# LOC409517 (Digestive cysteine proteinase 1) in Apis mellifera

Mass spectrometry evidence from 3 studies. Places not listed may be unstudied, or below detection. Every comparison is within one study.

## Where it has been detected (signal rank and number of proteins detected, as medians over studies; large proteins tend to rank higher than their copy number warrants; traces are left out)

venom: rank 50 of 450 (1 study)
sperm: rank 330 of 3400 (1 study)
whole body: rank 700 of 1700 (1 study)